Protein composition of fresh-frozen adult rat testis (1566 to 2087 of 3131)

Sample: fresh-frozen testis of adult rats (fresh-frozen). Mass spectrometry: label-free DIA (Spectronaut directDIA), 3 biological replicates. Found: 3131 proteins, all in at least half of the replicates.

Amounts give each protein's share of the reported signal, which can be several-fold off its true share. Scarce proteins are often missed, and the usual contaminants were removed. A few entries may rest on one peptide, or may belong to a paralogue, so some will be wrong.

symbol,share (ppm),found in
Twf2,120,3/3
Ctnna1,120,3/3
Pfkl,120,3/3
Tnpo1,120,3/3
Acad11,120,3/3
Hexa,120,3/3
Cbx5,120,3/3
Ptma,120,3/3
Eln,120,3/3
Ndufa7,120,3/3
Gmfg,120,3/3
Agfg1,120,3/3
Dhcr24,120,3/3
LOC102548506,120,2/3
Cul4a,120,3/3
Ndufs8,120,3/3
Naa15,120,3/3
Hp1bp3,120,3/3
Faf2,120,3/3
Rtn4,120,3/3
Purb,120,3/3
Ndufa3-ps3,120,3/3
Eif3m,120,3/3
Cisd2,120,3/3
Chchd6,120,3/3
Sec61b,120,3/3
Anxa4,120,3/3
Srp54,120,3/3
Septin7,120,3/3
Fam162a,120,3/3
Sec13,120,3/3
Timm8a,120,3/3
Efhd2,120,3/3
Actl7a,120,2/3
Hsd17b11,120,3/3
Slc7a5,120,2/3
Tpd52l2,120,3/3
Ddt,120,3/3
Postn,120,2/3
G6pc1,120,3/3
Cyb5b,120,3/3
Aldh3a2,120,3/3
Tmed2,120,3/3
Metap2,120,3/3
Smcp,120,3/3
Itgb1,120,3/3
Mael,120,2/3
Atp6v1c1,110,3/3
Sugp2,110,2/3
Dpy30,110,2/3
Pccb,110,3/3
Rcc1,110,3/3
Dync1li1,110,3/3
Pcyox1,110,3/3
Hnrnph2,110,3/3
Txndc2,110,3/3
Picalm,110,3/3
Fbln5,110,3/3
Ttc21b,110,2/3
Actr10,110,3/3
Srrm2,110,3/3
Snx2,110,3/3
Arf5,110,3/3
Lamb2,110,3/3
Rab5c,110,3/3
S100a10,110,2/3
Gnas,110,3/3
Ndufa2,110,3/3
Pdcd10,110,3/3
Tmem11,110,3/3
Des,110,3/3
Tmed9,110,3/3
Efhc1,110,3/3
Actrt2,110,3/3
Snx12,110,3/3
Tsc22d1,110,2/3
Slmap,110,3/3
Cpsf6,110,3/3
Ppp6c,110,3/3
Ccdc91,110,2/3
Znrd2,110,3/3
Apoc1,110,3/3
Ugt1a6,110,3/3
Cltb,110,3/3
S100a4,110,2/3
Cdc37,110,3/3
Ssbp1,110,3/3
Pi4ka,110,3/3
Arl6ip5,110,3/3
C9,110,3/3
Sbds,110,2/3
Crk,110,3/3
Dbnl,110,3/3
Fkbp5,110,3/3
Ttc39b,110,3/3
Ciapin1,110,3/3
Col6a4,110,3/3
Atxn2l,110,3/3
Scamp2,110,3/3
Sepsecs,110,3/3
Map2k2,110,3/3
Atad3a,110,3/3
Clic4,110,3/3
Nit2,110,3/3
Vta1,110,3/3
Actn1,110,3/3
Lima1,110,2/3
Fah,110,3/3
Pura,110,3/3
Ldhal6b,110,3/3
Yes1,110,3/3
Aldh1l1,110,3/3
Kif2c,110,2/3
Enoph1,110,3/3
Dbt,110,3/3
Kif2a,110,3/3
Csnk2a1,110,3/3
Tpm1,110,3/3
Tbcel,110,3/3
Rnps1,110,3/3
Syngr4,110,3/3
Cdc5l,110,3/3
Ethe1,110,3/3
Srsf9,110,3/3
Ccar2,110,3/3
Coro1a,110,3/3
Mpst,110,3/3
Bckdhb,110,3/3
Agt,110,3/3
Tfrc,110,3/3
Ngly1,110,3/3
Lamtor5,110,2/3
Dek,110,3/3
Ndufb11,110,3/3
Ensa,110,3/3
Fhl1,110,3/3
Tns1,110,3/3
Ift25,110,2/3
Serpinb6a,110,3/3
Alg2,110,3/3
Kyat3,110,3/3
Hddc2,110,3/3
Ermp1,110,3/3
Abhd10,110,2/3
Ccar1,110,3/3
Cpox,110,3/3
Timm8b,110,3/3
Lss,110,2/3
Cdk5rap3,110,3/3
Naxd,110,3/3
F2,110,3/3
Idh3g,110,3/3
Gclc,110,3/3
Ubap2l,110,3/3
Rnf126,110,3/3
Dhfr,110,3/3
Ufm1,110,3/3
Sf3a1,100,3/3
Skic8,100,3/3
Rbm42,100,3/3
Mbp,100,3/3
Eif2b3,100,3/3
Mylk,100,3/3
Dnajc7,100,3/3
Chid1,100,3/3
Txnrd1,100,3/3
Usp39,100,2/3
Sec11a,100,3/3
Hmgb4l4,100,2/3
Pycr2,100,3/3
Acsl6,100,3/3
Csnk2a2,100,3/3
Uchl5,100,3/3
Kgd4,100,3/3
Capns1,100,3/3
Ctsh,100,3/3
Iars2,100,3/3
Fundc2b,100,2/3
Snx5,100,3/3
Rras2,100,3/3
Ncln,100,3/3
Apeh,100,2/3
Hspbp1,100,3/3
G3bp2,100,3/3
Atp6v1h,100,3/3
Ccnyl1,100,3/3
Fhl4,100,2/3
Gphn,100,3/3
Marcks,100,3/3
Gorasp2,100,3/3
Emc1,100,3/3
Scfd1,100,3/3
Cst3,100,3/3
Kctd12,100,3/3
Ift122,100,3/3
Magohb,100,3/3
Ncoa5,100,2/3
Lsm2,100,3/3
Gpx3,100,3/3
Dynlrb1,100,3/3
Lasp1,100,3/3
Lars1,100,3/3
Ppp4c,100,2/3
Hsdl2,100,3/3
Lsm4,100,3/3
Fkbp10,100,3/3
Hm13,100,3/3
Ttc1,100,3/3
Tiprl,100,3/3
Armc10,100,2/3
Ccs,100,3/3
Ehd2,100,3/3
Sdr39u1,100,2/3
Ube2h,100,3/3
Spcs1,100,2/3
Mllt10,100,2/3
Slc16a1,100,3/3
Ctbp2,100,3/3
Hmgb3,100,3/3
Plbd1,100,3/3
Ank2,100,3/3
C16h13orf46,100,2/3
Sdsl,99,3/3
Dpcd,99,2/3
Ddhd1,99,2/3
Izumo1,99,3/3
Ctnnbl1,99,3/3
Crkl,99,3/3
Srrt,99,3/3
Pithd1,99,3/3
Lamtor1,99,3/3
Cmbl,98,3/3
Cnp,98,3/3
Tppp2,98,2/3
Clns1a,98,3/3
Isoc2,98,2/3
Ndufa12,98,3/3
Ces1f,98,2/3
Dcx,98,3/3
Mccc2,98,3/3
Ddx46,98,3/3
Mcm2,98,3/3
Prr27,98,2/3
Diaph1,98,3/3
Nop56,98,3/3
Ndufb8,98,3/3
Pcyt2,97,3/3
Cstf3,97,3/3
Vamp2,97,3/3
Timm50,97,3/3
Ndufa1,97,3/3
Pfkfb1,97,2/3
Myg1,97,3/3
Nubp2,97,3/3
Arpc1b,96,2/3
Fam98b,96,3/3
Preb,96,3/3
Psmb10,96,3/3
Ddx25,96,3/3
Cpne5,96,3/3
Wdr35,96,2/3
Man2c1,96,3/3
Psme4,96,3/3
Fam170b,96,2/3
Czib,96,2/3
Fthl17b,95,2/3
Psmg1,95,3/3
Ptgr3,95,3/3
Gnpnat1,95,3/3
Clint1,95,3/3
Copg2,95,3/3
Nt5c,95,3/3
Fbxo7,95,3/3
Lyzl4,94,2/3
Wdr12,94,3/3
Clpx,94,3/3
Usp47,94,3/3
Mthfd1l,94,3/3
Mfn1,94,3/3
Cnn3,94,3/3
Sdf4,94,3/3
Rbm17,94,3/3
Sh3kbp1,94,3/3
Ero1b,94,3/3
Top2b,94,3/3
Stt3b,93,3/3
Slc25a12,93,3/3
Rbm8a,93,3/3
Clic6,93,3/3
Pfdn5,93,3/3
Tom1l2,93,3/3
Dnajb6,93,3/3
Ctnna2,93,3/3
Unc119,93,3/3
Fkbp6,93,3/3
Tekt3,93,2/3
Serpina3n,93,3/3
Sacm1l,93,3/3
Gstm4,93,3/3
Pdlim5,93,3/3
1700020N01Rikl,93,2/3
Eefsec,92,3/3
Acrv1,92,3/3
C9h2orf69,92,2/3
Dpp7,92,3/3
Serping1,92,3/3
Cyp2a1,92,2/3
Cdk16,92,2/3
Efl1,92,3/3
Hmgcl,92,3/3
Taf9,92,3/3
Eif1a,92,3/3
Uba5,92,3/3
Wdr62,91,3/3
H4f3,91,3/3
Taf7l,91,2/3
Txndc9,91,2/3
Carmil1,91,2/3
Snrnp40,91,3/3
Dhrs4,91,3/3
Tomm22,91,3/3
Aldob,91,2/3
Stub1,91,3/3
Baz1a,91,3/3
Trip12,91,3/3
Eml2,91,3/3
Adh6,91,2/3
Gdi1,90,3/3
Lsm14b,90,2/3
Cpt1b,90,2/3
Ppp1r14b,90,3/3
Ero1a,90,3/3
Aldh4a1,90,2/3
ENSRNOG00000064986,90,3/3
Add1,90,3/3
Aldoc,90,3/3
Scamp1,90,3/3
Slc25a10,90,3/3
Hmox1,90,3/3
Supt5h,90,3/3
Zpr1,90,3/3
Ppp1r12a,90,3/3
Rpgrip1,89,2/3
Dnm3,89,2/3
Mccc1,89,3/3
Uggt1,89,3/3
Hspa13,89,3/3
Mug6,89,3/3
Abhd6,89,3/3
Cgn,89,3/3
Ndufa11,89,3/3
Srp68,89,3/3
Septin11,89,3/3
Mex3d,89,2/3
Nt5e,89,3/3
Tomm40,89,3/3
Itih2,89,3/3
Actl6a,89,3/3
Pah,89,2/3
Tekt2,88,2/3
Gstz1,88,3/3
Amph,88,2/3
Spata24,88,3/3
Trnt1,88,3/3
Ube4a,88,3/3
Smarcc1,88,3/3
Gpt2,88,3/3
Ctps1,88,3/3
Spesp1,88,2/3
Ncstn,88,3/3
Atp1a2,88,3/3
Larp1,88,3/3
Chtopl1,88,3/3
Sart3,88,3/3
Lsm12,88,3/3
Rhog,88,3/3
Nup50,88,3/3
Nolc1,87,3/3
Nsdhl,87,3/3
Hk2,87,3/3
Clmn,87,2/3
Spata19,87,2/3
Hsd17b8,87,3/3
Smap1,87,3/3
Maob,87,3/3
Lypla2,87,3/3
Sel1l,87,3/3
Serpinf1,87,3/3
Pon2,87,3/3
Esyt1,87,3/3
Pdxk,87,3/3
Synj2bp,87,3/3
Pdcd2l,86,3/3
Nup93,86,3/3
Myh10,86,3/3
Ubxn6,86,3/3
Cd2ap,86,3/3
Vapb,86,3/3
Ppp6r3,86,3/3
Inhca,86,3/3
Glyr1,86,3/3
Gng12,86,3/3
Ca1,86,3/3
Emc7,86,2/3
Ranbp2,86,3/3
Snca,86,2/3
Cul5,86,3/3
Lyrm4,85,3/3
Apoc3,85,3/3
Rbbp7,85,3/3
Gsdma,85,3/3
Tgfbi,85,3/3
Cd177l2,85,2/3
Nsf,85,3/3
Edf1,85,3/3
Tekt4,85,2/3
Pgk2,85,3/3
Prpf31,85,3/3
Coq7,85,3/3
Cfap20,85,2/3
Gbf1,85,3/3
Myo1d,85,3/3
Ap3b1,85,3/3
Chdh,85,3/3
Ly6k,85,3/3
Nt5c3b,85,3/3
Tapbp,84,2/3
Cpt1a,84,3/3
Fam185a,84,2/3
Bclaf1,84,3/3
Dab2,84,3/3
Dnajc10,84,2/3
Pcnp,84,3/3
Ggact,84,2/3
Tor1aip1,84,3/3
Calr3,84,2/3
Adam2,84,2/3
Me2,84,3/3
Brox,84,3/3
Ccin,84,3/3
Stard10,83,3/3
Magoh,83,3/3
Srpk1,83,3/3
Psmg2,83,3/3
Acads,83,3/3
Rufy3,83,3/3
Rasa1,83,3/3
Ccdc47,83,3/3
Cps1,83,2/3
Ift172,83,2/3
Sfxn1,83,3/3
Dnajc13,83,3/3
Pabpc4,83,3/3
Mgll,82,3/3
Camk2d,82,2/3
Prm2,82,2/3
Pex19,82,3/3
Nectin2,82,3/3
Tubg1,82,2/3
Cab39l,82,3/3
Gnaq,82,3/3
Aldh1l2,82,2/3
Bud31,82,3/3
Ilvbl,82,3/3
Kras,82,3/3
Vwa8,82,3/3
Sec24c,82,3/3
Trip13,82,2/3
Vwa5a,82,3/3
Rwdd1,82,3/3
Tmpo,82,2/3
Clec3b,82,3/3
Cyp1b1,82,2/3
Clasp1,82,3/3
Rap2a,82,2/3
Rhot1,81,2/3
Ift74,81,2/3
Ptk2,81,3/3
Pde6d,81,3/3
Scrn1,81,3/3
Cd55,81,2/3
Cpne1,81,3/3
Gbe1,81,2/3
Spata3,81,2/3
Ppp1ca,81,2/3
Naa11,81,3/3
Scoc,81,3/3
Actl9,81,2/3
Fhit,81,2/3
Tprg1l,81,3/3
Aip,81,3/3
Herc4,81,3/3
Mtx1,80,2/3
Prrc2a,80,3/3
Tor1aip2,80,3/3
Isoc2a,80,3/3
Myo6,80,3/3
Wdr26,80,3/3
Ankrd13a,80,3/3
Bpgm,80,3/3
Fbxo6,80,2/3
Sec23a,80,3/3
Ilk,80,3/3
Letm1,80,3/3
Kpna6,80,2/3
Cnpy2,80,3/3
AABR07035501.1,80,2/3
Ubr4,80,3/3
Msto1,79,2/3
Eif2b5,79,3/3
Rab5b,79,3/3
Elp1,79,3/3
Nt5c2,79,3/3
Smarca5,79,3/3
Ptrh2,79,3/3
Mifl2,79,3/3
Tjp1,79,3/3
Niban1,79,3/3
Tubb2b,79,2/3
Stk11,79,3/3
Trafd1,79,2/3
Clybl,79,3/3